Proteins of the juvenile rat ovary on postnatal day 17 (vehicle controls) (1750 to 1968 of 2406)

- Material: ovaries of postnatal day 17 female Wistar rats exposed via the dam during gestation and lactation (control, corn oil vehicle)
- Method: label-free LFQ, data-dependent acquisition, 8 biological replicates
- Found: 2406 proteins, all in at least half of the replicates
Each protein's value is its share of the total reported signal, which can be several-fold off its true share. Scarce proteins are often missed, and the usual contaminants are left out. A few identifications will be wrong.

1750. Uchl3 – Ubiquitin carboxyl-terminal hydrolase isozyme L3; 26 ppm
1751. Cpa1 – Carboxypeptidase A1; 26 ppm
1752. Anapc1 – Anaphase promoting complex subunit 1; 26 ppm
1753. Sh3gl1 – Endophilin-A2; 26 ppm
1754. Rala/Ralb – Ras-related protein Ral-A; 26 ppm
1755. Cars1 – Cysteine--tRNA ligase, cytoplasmic; 26 ppm
1756. Ppp1r8; 26 ppm
1757. Vps45 – Vacuolar protein sorting-associated protein 45; 26 ppm
1758. Impa1 – Inositol monophosphatase 1; 25 ppm
1759. Plbd2 – Putative phospholipase B-like 2; 25 ppm
1760. Cpsf3 – Cleavage and polyadenylation specific factor 3; 25 ppm
1761. Dbt – Dihydrolipoamide acetyltransferase component of pyruvate dehydrogenase complex; 25 ppm
1762. RT1-A1; 25 ppm
1763. Npc2 – NPC intracellular cholesterol transporter 2; 25 ppm
1764. Ube2b – Ubiquitin-conjugating enzyme E2 B; 25 ppm
1765. Ethe1; 25 ppm
1766. Anpep – Aminopeptidase N; 25 ppm
1767. Pofut2 – GDP-fucose protein O-fucosyltransferase 2; 25 ppm
1768. Cul5 – Cullin-5; 25 ppm
1769. Wapl – Wings apart-like protein homolog; 25 ppm
1770. Bles03 – UPF0696 protein C11orf68 homolog; 25 ppm
1771. Mapkapk2; 25 ppm
1772. Msh2 – DNA mismatch repair protein Msh2; 25 ppm
1773. Tmlhe – Trimethyllysine dioxygenase, mitochondrial; 25 ppm
1774. Fbln1 – Fibulin-1; 25 ppm
1775. Abhd11 – sn-1-specific diacylglycerol lipase ABHD11; 25 ppm
1776. Gda – Guanine deaminase; 25 ppm
1777. Cask – Peripheral plasma membrane protein CASK; 25 ppm
1778. Atp6v1g1 – V-type proton ATPase subunit G; 25 ppm
1779. Nae1 – NEDD8-activating enzyme E1 regulatory subunit; 25 ppm
1780. Ehd3 – EH domain-containing protein 3; 25 ppm
1781. Kif5b – Kinesin-1 heavy chain; 25 ppm
1782. Arl1 – ADP-ribosylation factor-like protein 1; 25 ppm
1783. Csk – Tyrosine-protein kinase CSK; 25 ppm
1784. Slc39a7 – Zinc transporter SLC39A7; 24 ppm
1785. Srsf9 – Serine/arginine-rich splicing factor 9; 24 ppm
1786. Papss2 – 3'-phosphoadenosine 5'-phosphosulfate synthase 2; 24 ppm
1787. Pank4 – 4'-phosphopantetheine phosphatase; 24 ppm
1788. Grn – Progranulin; 24 ppm
1789. Gclc – Glutamate--cysteine ligase catalytic subunit; 24 ppm
1790. Galc – Galactocerebrosidase; 24 ppm
1791. Cd2ap – CD2-associated protein; 24 ppm
1792. Edc4 – Enhancer of mRNA-decapping protein 4; 24 ppm
1793. Ptges2 – Prostaglandin E synthase 2; 24 ppm
1794. Srpra – Signal recognition particle receptor subunit alpha; 24 ppm
1795. Rhoc – Ras homolog gene family, member C; 24 ppm
1796. Egfr – Receptor protein-tyrosine kinase; 24 ppm
1797. Zcchc8 – Zinc finger CCHC domain-containing protein 8; 24 ppm
1798. Git2 – ARF GTPase-activating protein GIT2; 24 ppm
1799. Dnajc17 – DnaJ homolog subfamily C member 17; 24 ppm
1800. Arsb – Arylsulfatase B; 24 ppm
1801. Ace – Angiotensin-converting enzyme; 24 ppm
1802. Lage3; 24 ppm
1803. Eif5 – Eukaryotic translation initiation factor 5; 24 ppm
1804. Lsm3 – U6 snRNA-associated Sm-like protein LSm3; 24 ppm
1805. C9 – Complement component C9; 24 ppm
1806. Tinagl1 – Tubulointerstitial nephritis antigen-like; 24 ppm
1807. Vbp1; 24 ppm
1808. Metap2 – Methionine aminopeptidase 2; 23 ppm
1809. Gsdmd – Gasdermin D; 23 ppm
1810. Dpm3 – Dolichol-phosphate mannosyltransferase subunit 3; 23 ppm
1811. Tfip11 – Tuftelin-interacting protein 11; 23 ppm
1812. Mgll – Monoglyceride lipase; 23 ppm
1813. Uqcr11 – Cytochrome b-c1 complex subunit 10; 23 ppm
1814. Kif13b – Kinesin-like protein; 23 ppm
1815. Pglyrp2 – Peptidoglycan recognition protein 2; 23 ppm
1816. Fxr2 – Fxr2 protein; 23 ppm
1817. Dcun1d1 – DCN1-like protein; 23 ppm
1818. Chchd2; 23 ppm
1819. Cyb5r1 – NADH-cytochrome b5 reductase 1; 23 ppm
1820. Cpped1 – Serine/threonine-protein phosphatase CPPED1; 23 ppm
1821. Scrn2 – Secernin-2; 23 ppm
1822. Pdlim5 – PDZ and LIM domain protein 5; 22 ppm
1823. Uba5 – Ubiquitin-like modifier-activating enzyme 5; 22 ppm
1824. Ube2r2 – E2 ubiquitin-conjugating enzyme; 22 ppm
1825. Bysl – Bystin; 22 ppm
1826. Prps1 – Ribose-phosphate pyrophosphokinase 1; 22 ppm
1827. Adi1 – Acireductone dioxygenase; 22 ppm
1828. Samhd1 – Deoxynucleoside triphosphate triphosphohydrolase SAMHD1; 22 ppm
1829. Nup214 – Nucleoporin 214; 22 ppm
1830. Polr1a – DNA-directed RNA polymerase I subunit RPA1; 22 ppm
1831. Gnpnat1; 22 ppm
1832. Dnajc10 – DnaJ homolog subfamily C member 10; 22 ppm
1833. Hspa12a – Heat shock 70 kDa protein 12A; 22 ppm
1834. H1f10 – H1.10 linker histone; 22 ppm
1835. Ndufs5 – NADH dehydrogenase [ubiquinone] iron-sulfur protein 5; 22 ppm
1836. Rab3gap2 – Rab3 GTPase-activating protein non-catalytic subunit; 22 ppm
1837. Erlin1 – Erlin-1; 22 ppm
1838. Pgm5 – Phosphoglucomutase-like protein 5; 22 ppm
1839. Trmt61a – tRNA (adenine(58)-N(1))-methyltransferase catalytic subunit TRMT61A; 22 ppm
1840. Xpo5 – Exportin-5; 22 ppm
1841. Pbx1 – Pre-B-cell leukemia transcription factor 1; 22 ppm
1842. Cpne1 – Copine-1; 22 ppm
1843. Ppp1cc – Serine/threonine-protein phosphatase PP1-gamma catalytic subunit; 22 ppm
1844. Snx9; 22 ppm
1845. Ptpmt1 – Phosphatidylglycerophosphatase and protein-tyrosine phosphatase 1; 22 ppm
1846. Faf2 – FAS-associated factor 2; 22 ppm
1847. Ncoa5 – Nuclear receptor coactivator 5; 22 ppm
1848. Pnkp – Bifunctional polynucleotide phosphatase/kinase; 22 ppm
1849. Atp1b3 – Sodium/potassium-transporting ATPase subunit beta-3; 22 ppm
1850. Msi2 – Musashi RNA-binding protein 2; 22 ppm
1851. Nelfb – Negative elongation factor complex member B; 22 ppm
1852. Prdm16 – PR/SET domain 16; 22 ppm
1853. Etv6 – Transcription factor ETV6; 22 ppm
1854. Sdhc – Succinate dehydrogenase cytochrome b560 subunit, mitochondrial; 22 ppm
1855. Gucy1b1 – Guanylate cyclase soluble subunit beta-1; 22 ppm
1856. F12 – Coagulation factor XII; 21 ppm
1857. Nxf1 – Nuclear RNA export factor 1; 21 ppm
1858. Ap1m1 – AP-1 complex subunit mu-1; 21 ppm
1859. Timm13 – Mitochondrial import inner membrane translocase subunit Tim13; 21 ppm
1860. Aldh18a1; 21 ppm
1861. Mtx1 – Metaxin-1; 21 ppm
1862. Hccs – Holocytochrome c-type synthase; 21 ppm
1863. Pip4k2c – Phosphatidylinositol 5-phosphate 4-kinase type-2 gamma; 21 ppm
1864. Tfam – Transcription factor A, mitochondrial; 21 ppm
1865. Gstm6; 21 ppm
1866. Pfdn1 – Prefoldin subunit 1; 21 ppm
1867. Mff – Mitochondrial fission factor; 21 ppm
1868. Creld2 – Protein disulfide isomerase Creld2; 21 ppm
1869. Rfc2 – Replication factor C subunit 2; 21 ppm
1870. Ctnnbl1 – Beta-catenin-like protein 1; 21 ppm
1871. Vps26a – Vacuolar protein sorting-associated protein 26A; 21 ppm
1872. Ctps1 – CTP synthase; 21 ppm
1873. C5 – Complement C5; 21 ppm
1874. Nup98 – Nuclear pore complex protein Nup98-Nup96; 21 ppm
1875. Eif1b – Eukaryotic translation initiation factor 1B; 21 ppm
1876. Fn3krp – protein-ribulosamine 3-kinase; 21 ppm
1877. Opa1 – Dynamin-like GTPase OPA1, mitochondrial; 21 ppm
1878. Dhrs4 – Dehydrogenase/reductase SDR family member 4; 21 ppm
1879. Cmtr1 – Cap-specific mRNA (nucleoside-2'-O-)-methyltransferase 1; 21 ppm
1880. Stk39 – STE20/SPS1-related proline-alanine-rich protein kinase; 21 ppm
1881. Cpamd8; 21 ppm
1882. Mrps36; 21 ppm
1883. Ankmy2 – Ankyrin repeat and MYND domain containing 2; 21 ppm
1884. Clybl – Citramalyl-CoA lyase, mitochondrial; 21 ppm
1885. Gcsh – Glycine cleavage system H protein, mitochondrial; 21 ppm
1886. Atp5mk – ATP synthase F(0) complex subunit k, mitochondrial; 21 ppm
1887. Nsun2 – tRNA (cytosine(34)-C(5))-methyltransferase; 21 ppm
1888. Plekho2 – Pleckstrin homology domain containing O2; 21 ppm
1889. Sorbs2 – Sorbin and SH3 domain-containing protein 2; 20 ppm
1890. Arhgap17 – Rho GTPase-activating protein 17; 20 ppm
1891. Btd – Biotinidase; 20 ppm
1892. Nup153 – Nuclear pore complex protein Nup153; 20 ppm
1893. Rrbp1 – Ribosome-binding protein 1; 20 ppm
1894. Tspo – Translocator protein; 20 ppm
1895. Cdc23 – Cell division cycle protein 23 homolog; 20 ppm
1896. Stam – Signal transducing adaptor molecule; 20 ppm
1897. Copg2 – Coatomer subunit gamma-2; 20 ppm
1898. Atp1b1 – Sodium/potassium-transporting ATPase subunit beta-1; 20 ppm
1899. Gemin5 – Gem-associated protein 5; 20 ppm
1900. Sdf2l1 – Stromal cell-derived factor 2-like 1; 20 ppm
1901. Rps27 – Small ribosomal subunit protein eS27; 20 ppm
1902. Spin1 – Spindlin-1; 20 ppm
1903. Acp2 – Lysosomal acid phosphatase; 20 ppm
1904. Nfib – Nuclear factor 1; 20 ppm
1905. Dsg4 – Desmoglein-4; 20 ppm
1906. Eif2b2 – Translation initiation factor eIF2B subunit beta; 20 ppm
1907. Nr2f2 – COUP transcription factor 2; 20 ppm
1908. Eif2b1 – Translation initiation factor eIF2B subunit alpha; 20 ppm
1909. Mavs – Mitochondrial antiviral-signaling protein; 20 ppm
1910. Sntb2 – Beta-2-syntrophin; 19 ppm
1911. Gtpbp4 – GTP-binding protein 4; 19 ppm
1912. Brix1 – Ribosome biogenesis protein BRX1 homolog; 19 ppm
1913. Prkca/Prkcb – Protein kinase C alpha type; 19 ppm
1914. Nrdc – Nardilysin; 19 ppm
1915. Dhtkd1 – 2-oxoadipate dehydrogenase complex component E1; 19 ppm
1916. Stub1 – E3 ubiquitin-protein ligase CHIP; 19 ppm
1917. Chchd3 – Coiled-coil-helix-coiled-coil-helix domain containing 3; 19 ppm
1918. Tor1aip1 – Torsin-1A-interacting protein 1; 19 ppm
1919. Nop10 – H/ACA ribonucleoprotein complex subunit 3; 19 ppm
1920. Bhmt – Betaine--homocysteine S-methyltransferase 1; 19 ppm
1921. Bub3 – BUB3 mitotic checkpoint protein; 19 ppm
1922. Acss3 – Acyl-CoA synthetase short-chain family member 3, mitochondrial; 19 ppm
1923. Recql – ATP-dependent DNA helicase Q1; 19 ppm
1924. Fkbp8 – Peptidyl-prolyl cis-trans isomerase FKBP8; 19 ppm
1925. Hat1 – Histone acetyltransferase type B catalytic subunit; 19 ppm
1926. Phyh – Phytanoyl-CoA dioxygenase, peroxisomal; 19 ppm
1927. Lrrc41 – Leucine-rich repeat-containing protein 41; 18 ppm
1928. Rae1 – mRNA export factor; 18 ppm
1929. Mettl16 – Methyltransferase-like protein; 18 ppm
1930. Smarcb1 – SWI/SNF-related matrix-associated actin-dependent regulator of chromatin subfamily B member 1; 18 ppm
1931. Ctc1 – CST complex subunit CTC1; 18 ppm
1932. Cdc42bpb – Serine/threonine-protein kinase MRCK beta; 18 ppm
1933. Nfkb1 – Nuclear factor NF-kappa-B p105 subunit; 18 ppm
1934. Drap1 – Dr1-associated corepressor; 18 ppm
1935. Pmpcb – Mitochondrial-processing peptidase subunit beta; 18 ppm
1936. Ggact – Gamma-glutamylaminecyclotransferase; 18 ppm
1937. Hp – Haptoglobin; 18 ppm
1938. Lims1 – LIM and senescent cell antigen-like-containing domain protein; 18 ppm
1939. Abhd12 – Lysophosphatidylserine lipase ABHD12; 18 ppm
1940. Ptgis – Prostacyclin synthase; 18 ppm
1941. Herc4 – Probable E3 ubiquitin-protein ligase HERC4; 18 ppm
1942. Fntb – Protein farnesyltransferase subunit beta; 18 ppm
1943. Nfs1 – Cysteine desulfurase; 18 ppm
1944. Usp19 – Ubiquitin carboxyl-terminal hydrolase 19; 18 ppm
1945. Gosr2 – Golgi SNAP receptor complex member 2; 18 ppm
1946. Coq9 – Ubiquinone biosynthesis protein COQ9, mitochondrial; 18 ppm
1947. Nup107 – Nuclear pore complex protein Nup107; 18 ppm
1948. Cul4b – Cullin-4B; 18 ppm
1949. Mre11 – Double-strand break repair protein MRE11; 18 ppm
1950. Elac2 – Zinc phosphodiesterase ELAC protein 2; 18 ppm
1951. Klc4 – Kinesin light chain 4; 17 ppm
1952. Dnajb1 – DnaJ heat shock protein family (Hsp40) member B1; 17 ppm
1953. Dguok – Deoxyguanosine kinase; 17 ppm
1954. Fmo5 – Flavin-containing monooxygenase 5; 17 ppm
1955. Fam136a – Protein FAM136A; 17 ppm
1956. Dido1 – Death-inducer obliterator 1; 17 ppm
1957. Pitpnb – Phosphatidylinositol transfer protein beta isoform; 17 ppm
1958. Coq6 – Ubiquinone biosynthesis monooxygenase COQ6, mitochondrial; 17 ppm
1959. Bin1 – Myc box-dependent-interacting protein 1; 17 ppm
1960. Trim33 – E3 ubiquitin-protein ligase TRIM33; 17 ppm
1961. Igbp1 – Immunoglobulin-binding protein 1; 17 ppm
1962. Asl – Argininosuccinate lyase; 17 ppm
1963. Nudcd2 – NudC domain-containing protein 2; 17 ppm
1964. Prune1 – Exopolyphosphatase PRUNE1; 17 ppm
1965. Mme – Neprilysin; 17 ppm
1966. Dlgap4 – Disks large-associated protein 4; 17 ppm
1967. Rasa1 – Ras GTPase-activating protein 1; 17 ppm
1968. Acap2 – Arf-GAP with coiled-coil, ANK repeat and PH domain-containing protein 2; 17 ppm